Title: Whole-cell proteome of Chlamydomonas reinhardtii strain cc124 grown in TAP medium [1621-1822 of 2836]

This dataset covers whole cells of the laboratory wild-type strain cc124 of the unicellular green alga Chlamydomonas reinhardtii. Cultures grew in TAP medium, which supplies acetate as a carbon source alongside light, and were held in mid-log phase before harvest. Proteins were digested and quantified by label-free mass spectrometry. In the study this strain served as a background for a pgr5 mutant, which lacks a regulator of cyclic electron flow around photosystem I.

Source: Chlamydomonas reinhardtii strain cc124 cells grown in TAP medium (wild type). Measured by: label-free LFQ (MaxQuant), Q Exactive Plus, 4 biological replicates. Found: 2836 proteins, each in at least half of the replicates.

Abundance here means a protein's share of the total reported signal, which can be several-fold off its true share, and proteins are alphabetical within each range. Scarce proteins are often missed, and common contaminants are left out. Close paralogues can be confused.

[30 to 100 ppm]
Aldose-1-epimerase___(1 of 1) 5.1.3.3 - Aldose 1-epimerase / Mutarotase (AEP1); Acetylornithine deacetylase___(1 of 1) 3.5.1.16 - Acetylornithine deacetylase / N-acetylornithinase (AOD1); Arylsulfatase___(1 of 19) 3.1.6.1 - Arylsulfatase / Sulfatase (ARS10); GrpE nucleotide release factor___(1 of 3) K03687 - molecular chaperone GrpE (GRPE) (CGE2); Uncharacterized protein (CGL52); expressed protein Conserved in the Green Lineage___(1 of 2) PF11833 - Protein of unknown function (DUF3353) (DUF3353) (CGL73); (1 of 1) K02331 - DNA polymerase phi (CHLRE_01g012350v5); (1 of 2) KOG1513 - Nuclear helicase MOP-3/SNO (DEAD-box superfamily) (CHLRE_01g053250v5); (1 of 1) PTHR23216 - NUCLEOLAR AND COILED-BODY PHOSPHOPROTEIN 1 (CHLRE_01g055400v5); (1 of 1) K03152 - 4-methyl-5(b-hydroxyethyl)-thiazole monophosphate biosynthesis (thiJ) (CHLRE_01g056331v5); transportin-3 family protein___(1 of 1) K15436 - transportin-3 (TRPO3, MTR10) (CHLRE_02g097250v5); Exportin 1 related protein___(1 of 1) K14290 - exportin-1 (XPO1, CRM1) (CHLRE_03g146487v5); Peptide-methionine (R)-S-oxide reductase (CHLRE_03g195850v5); (1 of 2) KOG4307 - RNA binding protein RBM12/SWAN (CHLRE_04g219950v5); (1 of 546) 2.7.11.1 - Non-specific serine/threonine protein kinase / Threonine-specific protein kinase (CHLRE_05g235550v5); (1 of 1) 3.6.3.9 - Sodium/potassium-exchanging ATPase / Sodium/potassium-transporting ATPase (CHLRE_06g263950v5).
(1 of 1) K14441 - ribosomal protein S12 methylthiotransferase (CHLRE_06g278142v5); (1 of 1) K09288 - coiled-coil domain-containing protein 6 (CCDC6, PTC) (CHLRE_06g282900v5); (1 of 1) K10685 - ubiquitin-like 1-activating enzyme E1 B (UBLE1B, SAE2, UBA2) (CHLRE_06g296983v5); //unknown protein// (CHLRE_06g302850v5); //unknown protein// (CHLRE_07g313143v5); (1 of 1) PF13875 - Domain of unknown function (DUF4202) (DUF4202) (CHLRE_07g345500v5); (1 of 2) PTHR23139//PTHR23139:SF58 - RNA-BINDING PROTEIN // SUBFAMILY NOT NAMED (CHLRE_07g352650v5); Phosphomethylpyrimidine kinase___(1 of 1) 2.7.4.7 - Phosphomethylpyrimidine kinase / Hydroxymethylpyrimidine phosphokinase (CHLRE_08g365600v5); Methyltransferase type 11 domain-containing protein (CHLRE_08g375550v5); (1 of 1) K18749 - protein LSM14 (LSM14, RAP55, SCD6) (CHLRE_08g378000v5); //unknown protein// (CHLRE_08g378750v5); (1 of 2) 3.1.4.12 - Sphingomyelin phosphodiesterase / Neutral sphingomyelinase (CHLRE_09g401145v5); Uncharacterized protein (CHLRE_09g408851v5); (1 of 2) K08909 - light-harvesting complex I chlorophyll a/b binding protein 3 (LHCA3) (CHLRE_10g454734v5); (1 of 1) PTHR33449//PTHR33449:SF1 - FAMILY NOT NAMED // NUCLEOID-ASSOCIATED PROTEIN YBAB (CHLRE_10g458550v5); (1 of 2) 3.5.1.3 - Omega-amidase (CHLRE_11g467717v5).
(1 of 1) K12602 - WD repeat-containing protein 61 (WDR61, REC14, SKI8) (CHLRE_11g468377v5); //unknown protein// (CHLRE_12g501550v5); Similar to Golgi apparatus protein 1___(1 of 4) K06816 - golgi apparatus protein 1 (GLG1, ESL1) (CHLRE_12g503500v5); Glutathione S-transferase___(1 of 3) K07393 - putative glutathione S-transferase (ECM4) (CHLRE_12g538100v5); (1 of 13) 3.6.3.25 - Sulfate-transporting ATPase (CHLRE_12g547300v5); (1 of 1) PTHR11216//PTHR11216:SF1 - EH DOMAIN // SUBFAMILY NOT NAMED (CHLRE_12g557250v5); //unknown protein// (CHLRE_13g569750v5); (1 of 18) 3.1.4.17 - 3,5-cyclic-nucleotide phosphodiesterase / Cyclic AMP phosphodiesterase (CHLRE_13g589870v5); //unknown protein// (CHLRE_13g603650v5); //unknown protein// (CHLRE_13g603850v5); (1 of 1) 1.3.1.38//1.3.1.93 - Trans-2-enoyl-CoA reductase (NADPH) // Very-long-chain enoyl-CoA reductase (CHLRE_14g615050v5); Uncharacterized protein (CHLRE_14g623000v5); (1 of 1) 3.4.14.10 - Tripeptidyl-peptidase II / Tripeptidyl peptidase (CHLRE_16g675350v5); //unknown protein// (CHLRE_16g682800v5); (1 of 1) 1.1.1.307 - D-xylose reductase (CHLRE_16g684750v5); //unknown protein// (CHLRE_16g687182v5).
//unknown protein// (CHLRE_16g687200v5); (1 of 1) K12493 - ADP-ribosylation factor GTPase-activating protein 2/3 (ARFGAP2_3) (CHLRE_17g715350v5); (1 of 1) K14309 - nuclear pore complex protein Nup93 (NUP93, NIC96) (CHLRE_17g717800v5); CLPB4; ClpB chaperone, Hsp100 family___(1 of 3) K03695 - ATP-dependent Clp protease ATP-binding subunit ClpB (clpB) (CLPB5); inactive subunit of chloroplast ClpP complex___(1 of 1) PTHR10381:SF15 - ATP-DEPENDENT CLP PROTEASE PROTEOLYTIC SUBUNIT-RELATED PROTEIN 2, CHLOROPLASTIC (CLPR2); Conserved in the Plant Lineage and Diatoms___(1 of 2) PTHR14009 - LEUCINE ZIPPER-EF-HAND CONTAINING TRANSMEMBRANE PROTEIN (CPLD62); Allantoinase___(1 of 1) 3.5.2.5 - Allantoinase (DAL1); Microtubule plus-end binding protein EB1___(1 of 1) K10436 - microtubule-associated protein, RP/EB family (MAPRE) (EBP1); PAS Sensory Domain Flagellar Associated Protein 154___(1 of 28) PTHR31600//PTHR31600:SF2 - FAMILY NOT NAMED // TINY MACROCYSTS PROTEIN B-RELATED (FAP154); TPR-Repeat Flagellar Associated Protein 31___(1 of 11) PTHR19959 - KINESIN LIGHT CHAIN (FAP31); Flagellar Associated Protein 36___(1 of 1) PTHR21532//PTHR21532:SF0 - PHOSPHODIESTERASE HL // COILED-COIL DOMAIN-CONTAINING PROTEIN 104 (FAP36); Kinesin-like protein FLA10 (FLA10); Putative 2-oxoglutarate/malate translocator___(1 of 1) K03319 - divalent anion:Na+ symporter, DASS family (TC.DASS) (LCI20); Minichromosome maintenance protein___(1 of 1) K02210 - DNA replication licensing factor MCM7 (MCM7, CDC47) (MCM7); NADP malic enzyme___(1 of 1) KOG1257 - NADP+-dependent malic enzyme (MME5).
NADPH-dependent thioredoxin reductase___(1 of 1) PTHR22912:SF48 - NADPH-DEPENDENT THIOREDOXIN REDUCTASE 3 (NTRC1); Nuclear distribution/movement family protein___(1 of 2) KOG2265 - Nuclear distribution protein NUDC (NUDC1); NADH:ubiquinone oxidoreductase 13 kDa subunit (NUOB4); 3,5-cyclic-nucleotide phosphodiesterase___(1 of 5) K13293 - cAMP-specific phosphodiesterase 4 (PDE4) (PDE14); Pherophorin-chlamydomonas homolog 1___(1 of 70) PF12499 - Pherophorin (DUF3707) (PHC1); Chloroplast ribosomal protein S21 (PRPS21); Dihydroorotase dehydrogenase___(1 of 1) 1.3.5.2 (PYR4); Starch Branching Enzyme___(1 of 3) 2.4.1.18 - 1,4-alpha-glucan branching enzyme / Glycogen branching enzyme (SBE2); Sulfite reductase___(1 of 1) 1.8.1.2 - Assimilatory sulfite reductase (NADPH) / Sulfite reductase (NADPH) (SIR3); Small nuclear ribonucleoprotein SmD1___(1 of 1) K11087 - small nuclear ribonucleoprotein D1 (SNRPD1, SMD1) (SMP9); Kynurenine 3-monooxygenase___(1 of 5) 1.14.13.9 - Kynurenine 3-monooxygenase / Kynurenine 3-hydroxylase (SSA14); Thymidine kinase___(1 of 1) PTHR11652:SF1 - 28S RIBOSOMAL PROTEIN S12, MITOCHONDRIAL (THK3); 5 to 3 exoribonuclease___(1 of 1) K12618 - 5-3 exoribonuclease 1 (XRN1, SEP1, KEM1) (XRN1).

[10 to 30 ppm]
ATP citrate lyase, subunit A___(1 of 2) 2.3.3.8 - ATP citrate synthase / Citric cleavage enzyme (ACLA1); Mitochondrial F1F0 ATP synthase epsilon subunit___(1 of 1) K02135 - F-type H+-transporting ATPase subunit epsilon (ATPeF1E, ATP5E, ATP15) (ATP15); Mitochondrial F1F0 ATP synthase, alpha subunit___(1 of 2) PTHR15184//PTHR15184:SF3 - ATP SYNTHASE // ATP SYNTHASE SUBUNIT ALPHA, MITOCHONDRIAL (ATP1B); Calcium/calmodulin-dependent protein kinase___(1 of 1) K04515 - calcium/calmodulin-dependent protein kinase (CaM kinase) II (CAMK2) (CDPK8); Conserved in the Green Lineage___(1 of 1) PTHR33222//PTHR33222:SF4 - FAMILY NOT NAMED // PROTEIN CURVATURE THYLAKOID 1A, CHLOROPLASTIC (CGL129); putative methyltransferase___(1 of 2) PTHR10108//PTHR10108:SF788 - METHYLTRANSFERASE // SUBFAMILY NOT NAMED (CGL2); Conserved in the Green Lineage (CGL26); Conserved in the Green Lineage (CGL27); conserved expressed TPR repeat protein___(1 of 1) PTHR26312//PTHR26312:SF0 - FAMILY NOT NAMED // TETRATRICOPEPTIDE REPEAT PROTEIN 5 (CGL74); Conserved in the Green Lineage and Diatoms___(1 of 1) PF14234 - Domain of unknown function (DUF4336) (DUF4336) (CGLD38); Magnesium chelatase subunit H___(1 of 1) PTHR23304//PTHR23304:SF109 - SPOT2-RELATED // SUBFAMILY NOT NAMED (CHLH2); Tektin (CHLREDRAFT_24358); (1 of 18) PTHR10774 - EXTENDED SYNAPTOTAGMIN-RELATED (CHLRE_01g002451v5).
Terpenoid cylase___(1 of 1) 5.4.99.8 - Cycloartenol synthase / 2,3-epoxysqualene--cycloartenol cyclase (CHLRE_01g011100v5); //unknown protein// (CHLRE_01g013600v5); (1 of 1) 3.5.1.6 - Beta-ureidopropionase (CHLRE_01g022650v5); Methyltransferase domain-containing protein (CHLRE_01g051000v5); (1 of 1) PTHR12854 - ATAXIN 2-RELATED (CHLRE_01g063997v5); (1 of 2) PTHR10288//PTHR10288:SF145 - KH DOMAIN CONTAINING RNA BINDING PROTEIN // P-ELEMENT SOMATIC INHIBITOR, ISOFORM C (CHLRE_02g074511v5); (1 of 90) PF00076 - RNA recognition motif. (a.k.a. RRM, RBD, or RNP domain) (RRM_1) (CHLRE_02g079400v5); (1 of 1) PTHR23305//PTHR23305:SF7 - GTP-BINDING PROTEIN-RELATED // SUBFAMILY NOT NAMED (CHLRE_02g083600v5); (1 of 18) PTHR10774 - EXTENDED SYNAPTOTAGMIN-RELATED (CHLRE_02g110350v5); (1 of 1) K11984 - U4/U6.U5 tri-snRNP-associated protein 1 (SART1, HAF, SNU66) (CHLRE_03g156100v5); (1 of 1) K08681 - 5-phosphate synthase pdxT subunit (pdxT, pdx2) (CHLRE_03g167051v5); (1 of 1) PF05673 - Protein of unknown function (DUF815) (DUF815) (CHLRE_03g167250v5); (1 of 1) K13161 - heterogeneous nuclear ribonucleoprotein R (HNRNPR) (CHLRE_03g169150v5).
//unknown protein// (CHLRE_03g171100v5); Uncharacterized protein (CHLRE_03g183100v5); (1 of 1) PF08670 - MEKHLA domain (MEKHLA) (CHLRE_03g186000v5); (1 of 16) PF04755 - PAP_fibrillin (PAP_fibrillin) (CHLRE_03g197650v5); (1 of 10) PF13519 - von Willebrand factor type A domain (VWA_2) (CHLRE_03g207400v5); (1 of 1) K02951 - small subunit ribosomal protein S12e (RP-S12e, RPS12) (CHLRE_04g214503v5); (1 of 8) PTHR12231 - CTX-RELATED TYPE I TRANSMEMBRANE PROTEIN (CHLRE_04g217910v5); (1 of 1) PTHR11732//PTHR11732:SF34 - ALDO/KETO REDUCTASE // 1,5-ANHYDRO-D-FRUCTOSE REDUCTASE (CHLRE_04g218500v5); //unknown protein// (CHLRE_04g225400v5); (1 of 1) PTHR10055//PTHR10055:SF9 - TRYPTOPHANYL-TRNA SYNTHETASE // PROTEIN OVULE ABORTION 4 (CHLRE_05g238322v5); Metallopeptidase M20 family protein___(1 of 2) 3.4.17.4 - Gly-Xaa carboxypeptidase / Glycine carboxypeptidase (CHLRE_06g271700v5); (1 of 37) 3.4.24.38 - Gametolysin / Lysin (CHLRE_06g278165v5); //unknown protein// (CHLRE_06g278169v5).
//unknown protein// (CHLRE_06g278211v5); //unknown protein// (CHLRE_06g281150v5); (1 of 1) PF00560//PF13516 - Leucine Rich Repeat (LRR_1) // Leucine Rich repeat (LRR_6) (CHLRE_06g302700v5); (1 of 1) PTHR11216//PTHR11216:SF61 - EH DOMAIN // GH06923P (CHLRE_06g304800v5); Nucleosome assembly protein___(1 of 1) K11290 - template-activating factor I (SET, TAF1, I2PP2A) (CHLRE_06g307600v5); (1 of 2) K14411 - RNA-binding protein Musashi (MSI) (CHLRE_07g330300v5); Similar to HSP20-like Chaperones___(1 of 1) PTHR22932 - TELOMERASE-BINDING PROTEIN P23 HSP90 CO-CHAPERONE (CHLRE_07g341550v5); Cupin type-2 domain-containing protein (CHLRE_07g349250v5); (1 of 2) KOG1457 - RNA binding protein (contains RRM repeats) (CHLRE_08g364700v5); (1 of 1) K14559 - U3 small nucleolar RNA-associated protein MPP10 (MPP10) (CHLRE_08g370601v5); (1 of 1) PF00628//PF15613//PF15614 - PHD-finger (PHD) // WSTF, HB1, Itc1p, MBD9 motif 2 (WHIM2) // WSTF, HB1, Itc1p, MBD9 motif 3 (WHIM3) (CHLRE_08g380151v5); (1 of 1) 1.2.1.79 - Succinate-semialdehyde dehydrogenase (NADP(+)) (CHLRE_08g381702v5); //unknown protein// (CHLRE_09g387949v5).
(1 of 2) PF02213 - GYF domain (GYF) (CHLRE_09g396326v5); peptidylprolyl isomerase (CHLRE_09g398067v5); //unknown protein// (CHLRE_09g409850v5); tRNA (guanine(26)-N(2))-dimethyltransferase (CHLRE_10g422000v5); //unknown protein// (CHLRE_10g430000v5); //unknown protein// (CHLRE_11g467556v5); //unknown protein// (CHLRE_12g500400v5); (1 of 1) K03240 - translation initiation factor eIF-2B subunit epsilon (EIF2B5) (CHLRE_12g502200v5); (1 of 1) PTHR17630//PTHR17630:SF50 - DIENELACTONE HYDROLASE // SUBFAMILY NOT NAMED (CHLRE_12g524600v5); (1 of 1) 3.7.1.5 - Acylpyruvate hydrolase (CHLRE_12g549450v5); aminotransferase related to 4-amino-4-deoxychorismate lyase___(1 of 1) 4.1.3.38 - Aminodeoxychorismate lyase / Enzyme X (CHLRE_13g576400v5); (1 of 6) PTHR14154//PTHR14154:SF5 - UPF0041 BRAIN PROTEIN 44-RELATED // EARLY LIGHT-INDUCED PROTEIN 1, CHLOROPLASTIC-RELATED (CHLRE_13g576760v5); (1 of 3) PF00790 - VHS domain (VHS) (CHLRE_13g585100v5).
//unknown protein// (CHLRE_13g603500v5); (1 of 1) KOG0057 - Mitochondrial Fe/S cluster exporter, ABC superfamily (CHLRE_13g604150v5); (1 of 6) PTHR14154//PTHR14154:SF5 - UPF0041 BRAIN PROTEIN 44-RELATED // EARLY LIGHT-INDUCED PROTEIN 1, CHLOROPLASTIC-RELATED (CHLRE_14g626750v5); (1 of 2) PTHR14136:SF11 - THYLAKOID LUMENAL 17.4 KDA PROTEIN, CHLOROPLASTIC (CHLRE_16g655150v5); (1 of 4) PF16016 - Domain of unknown function (DUF4782) (DUF4782) (CHLRE_16g655600v5); Putative all-trans-retinol 13,14-reductase___(1 of 3) 5.2.1.13 - Prolycopene isomerase / CRTISO (CHLRE_16g674950v5); 4-diphosphocytidyl-2-C-methyl-D-erythritol kinase, chloroplast precursor___(1 of 1) 2.7.1.148 - 4-(cytidine 5-diphospho)-2-C-methyl-D-erythritol kinase / CMK (CMK1); //unknown protein// (COP5); Conserved in the Plant Lineage___(1 of 1) PTHR13343//PTHR13343:SF16 - CREG1 PROTEIN // SUBFAMILY NOT NAMED (CPL8); Conserved in the Plant Lineage and Diatoms (CPLD7); Magnesium-protoporphyrin IX monomethyl ester [oxidative] cyclase 1, chloroplastic (CRD1); Nicotinate phosphoribosyltransferase___(1 of 1) PTHR11098//PTHR11098:SF2 - NICOTINATE PHOSPHORIBOSYLTRANSFERASE // SUBFAMILY NOT NAMED (Cre03.g188800.t1.1); Cyclophilin___(1 of 2) K05864 - peptidyl-prolyl isomerase D (CYN40).
Nexin-dynein regulatory complex 7___(1 of 1) PTHR35249:SF1 - COILED-COIL DOMAIN-CONTAINING PROTEIN LOBO (DRC7); eIF-2B delta subunit___(1 of 1) K03680 - translation initiation factor eIF-2B subunit delta (EIF2B4) (EIF2BD); EZY14; Chloroplast glycerolipid omega-3-fatty acid desaturase___(1 of 1) K10257 - omega-3 fatty acid desaturase (delta-15 desaturase) (FAD8, desB) (FAD7); Coiled-Coil Flagellar Associated Protein 189___(1 of 1) PTHR32083:SF31 - COILED-COIL DOMAIN-CONTAINING PROTEIN 147 (FAP189); Flagellar Associated Protein 352___(1 of 1) K08293 - mitogen-activated protein kinase (FAP352); Flagellar Associated Protein 6___(1 of 1) PTHR13832:SF273 - PROTEIN TAP-1 (FAP6); peptidyl-prolyl cis-trans isomerase, FKBP-type___(1 of 1) PTHR10516:SF178 - PEPTIDYL-PROLYL CIS-TRANS ISOMERASE FKBP20-2, CHLOROPLASTIC (FKB20); Glycosyl hydrolase___(1 of 2) 3.2.1.21 - Beta-glucosidase / Gentobiase (GHL1); Glucose-6-phosphate-1-dehydrogenase___(1 of 2) 1.1.1.49 - Glucose-6-phosphate dehydrogenase (NADP(+)) / GPD (GLD1); SEC7/BIG-type ARF-GEF___(1 of 1) K18443 - golgi-specific brefeldin A-resistance guanine nucleotide exchange factor 1 (GBF1) (GNOM); DEAD/DEAH box helicase___(1 of 1) PTHR24031//PTHR24031:SF301 - RNA HELICASE // ATP-DEPENDENT RNA HELICASE DDX18 (HEL34); Hydroxyproline-rich glycoprotein (HRP5).
isoamylase, starch debranching enzyme___(1 of 1) PTHR10357:SF169 - ISOAMYLASE 1, CHLOROPLASTIC (ISA1); Isoamylase-type starch debranching enzyme___(1 of 1) PTHR10357//PTHR10357:SF115 - ALPHA-AMYLASE // ISOAMYLASE 2, CHLOROPLASTIC (ISA2); Early light-inducible protein___(1 of 6) PTHR14154//PTHR14154:SF5 - UPF0041 BRAIN PROTEIN 44-RELATED // EARLY LIGHT-INDUCED PROTEIN 1, CHLOROPLASTIC-RELATED (LCI16); Leukotriene A-4 hydrolase___(1 of 1) 3.3.2.6 - Leukotriene-A(4) hydrolase / LTA-4 hydrolase (LKHA4); Methionine aminopeptidase___(1 of 1) PTHR10804:SF13 - METHIONINE AMINOPEPTIDASE 1 (MAP1A); Malate dehydrogenase, decarboxylating___(1 of 1) 1.1.1.39 (MME1); Type-II NADH dehydrogenase___(1 of 1) K17872 - NADH:ubiquinone reductase (non-electrogenic) (ndh2) (NDA5); NIC2; NADH:ubiquinone oxidoreductase 16.3 kDa subunit___(1 of 1) PTHR13156 - NADH-UBIQUINONE OXIDOREDUCTASE 13 KD-A SUBUNIT (NUOS6); Lecithin:cholesterol acyltransferase___(1 of 1) 2.3.1.158 - Phospholipid:diacylglycerol acyltransferase / PDAT (PDAT1); Prefoldin alpha subunit___(1 of 1) K04797 - prefoldin alpha subunit (pfdA, PFDN5) (PFD5); Prolyl 4-hydroxylase 7___(1 of 13) K00472 - prolyl 4-hydroxylase (E1.14.11.2) (PFH7); Pherophorin-chlamydomonas homolog 62___(1 of 70) PF12499 - Pherophorin (DUF3707) (PHC62).
Peptidyl-prolyl cis-trans isomerase, parvulin-type___(1 of 1) K09578 - peptidyl-prolyl cis-trans isomerase NIMA-interacting 1 (PIN1) (PIN4); Chloroplast ribosomal protein L21___(1 of 1) PTHR21349//PTHR21349:SF3 - 50S RIBOSOMAL PROTEIN L21 // SUBFAMILY NOT NAMED (PRPL21); Chloroplast ribosomal protein L33___(1 of 1) PTHR15238//PTHR15238:SF3 - FAMILY NOT NAMED // 50S RIBOSOMAL PROTEIN L33, CHLOROPLASTIC (PRPL33); Small Rab-related GTPase___(1 of 1) K06234 - Ras-related protein Rab-23 (RAB23) (RAB23); Exon Junction Complex component___(1 of 1) K12876 - RNA-binding protein 8A (RBM8A, Y14) (RBM8A); 3-5 exoribonuclease II___(1 of 1) K18758 - DIS3-like exonuclease 2 (RNB1); DNA-directed RNA polymerase subunit beta' C-terminal section (rpoC1B); Preprotein translocase secY subunit___(1 of 1) PTHR10906//PTHR10906:SF9 - SECY/SEC61-ALPHA FAMILY MEMBER // PREPROTEIN TRANSLOCASE SUBUNIT SCY1, CHLOROPLASTIC (SECY1); SM/Sec1-family protein, SLY1 homolog___(1 of 1) PTHR11679//PTHR11679:SF2 - VESICLE PROTEIN SORTING-ASSOCIATED // SEC1 FAMILY DOMAIN-CONTAINING PROTEIN 1 (SLY1); Small nuclear ribonucleoprotein, LSm6 (SmF-like)___(1 of 1) K12625 - U6 snRNA-associated Sm-like protein LSm6 (LSM6) (SMP6A); Uncharacterized protein (SOUL5); Dynein assembly factor SPAG1___(1 of 1) PF00515//PF07719//PF13414//PF13877 (SPAG1); SRP54.
Serine/arginine-rich pre-mRNA splicing factor___(1 of 2) K12900 - FUS-interacting serine-arginine-rich protein 1 (FUSIP1) (SRS2); cilia-sensing, structure and/or assembly___(1 of 1) PTHR21439 - OXIDORED-NITRO DOMAIN-CONTAINING PROTEIN (SSA4); S-isoprenylcysteine O-methyltransferase___(1 of 2) PTHR12714//PTHR12714:SF5 - PROTEIN-S ISOPRENYLCYSTEINE O-METHYLTRANSFERASE // SUBFAMILY NOT NAMED (TEF11); Cytochrome b561 domain-containing protein (TEF22); subunit of 38 kDa of the the TOB complex___(1 of 1) K17776 - metaxin (MTX) (TOB38); subunit of 55 kDa of the the TOB complex___(1 of 2) K07277 - outer membrane protein insertion porin family (SAM50, TOB55, bamA) (TOB55); SM/Sec1-family protein___(1 of 1) K12479 - vacuolar protein sorting-associated protein 45 (VPS45) (VPS45); MPBQ/MSBQ methyltransferase, chloroplastic___(1 of 1) 2.1.1.295 - 2-methyl-6-phytyl-1,4-hydroquinone methyltransferase / MPBQ/MSBQ methyltransferase (VTE3).